Title: Nlrp4b – NACHT, LRR and PYD domains-containing protein 4B, Mus musculus

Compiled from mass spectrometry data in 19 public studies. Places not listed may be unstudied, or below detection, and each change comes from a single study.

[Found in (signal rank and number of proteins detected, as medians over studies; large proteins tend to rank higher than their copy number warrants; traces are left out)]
  metaphase II oocytes [no. 110 of 1600 (1 study)]
  germinal vesicle oocytes [no. 190 of 3800 (2 studies, 110 to 280)]
  8-cell embryo [no. 160 of 1900 (4 studies, 88 to 390)]
  4-cell embryo [no. 160 of 1700 (4 studies, 90 to 440)]
  2-cell embryo [no. 170 of 1800 (2 studies, 110 to 230)]
  MII oocytes [no. 250 of 3800 (4 studies, 120 to 390)]
  1-cell embryo [no. 190 of 2000 (2 studies, 100 to 280)]
  full-grown oocytes [no. 250 of 3200 (2 studies, 230 to 270)]
  late 2-cell embryo [no. 390 of 5200 (2 studies, 250 to 530)]
  late 1-cell embryo [no. 420 of 5200 (2 studies, 280 to 560)]
  morula [no. 300 of 2400 (4 studies, 100 to 470)]
  oocytes [no. 310 of 2000 (7 studies, 100 to 650)]
  oocytes and preimplantation embryos [no. 370 of 2600 (1 study)]
  blastocyst [no. 910 of 3100 (4 studies, 390 to 2100)]
  mini-oocytes [no. 1300 of 6000 (1 study)]
  ovary [no. 5500 of 7900 (1 study)]

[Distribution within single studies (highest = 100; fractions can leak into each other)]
  4-cell embryo 100, germinal vesicle oocytes 96, 8-cell embryo 93, 1-cell embryo 89, down to blastocyst 26
  8-cell embryo 100, MII oocytes 89, morula 81, late 2-cell embryo 78, down to blastocyst 33

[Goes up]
  oocytes isolated from mouse ovaries | postnatal day 10 vs day 5 | 4.5x (n=6)
  oocytes isolated from mouse ovaries | postnatal day 15 vs day 10 | 2.9x (n=6)
  oocytes isolated from mouse ovaries | postnatal day 21 vs day 15 | 1.6x (n=6)

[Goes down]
  blastocysts from C57BL/6J female x PWK/PhJ male mice, cultured in vitro from 8-cell embryos vs full-grown oocytes of C57BL/6J female mice | blastocyst vs full-grown oocyte | 23x (n=2)
  oocyte-like cells (mini-oocytes) induced in culture from mouse embryonic stem cells vs fully grown oocytes collected from ovaries of mice | 4F mini-oocytes (day 21) vs in vivo fully grown oocytes | 9.5x (n=3)
  oocyte-like cells (mini-oocytes) induced in culture from mouse embryonic stem cells vs fully grown oocytes collected from ovaries of mice | 8F mini-oocytes (day 21) vs in vivo fully grown oocytes | 5.2x (n=3)
  germinal vesicle oocytes of Tle6 mutant mice | Tle6 homozygous knockout vs Tle6 heterozygous | 4.6x (n=3)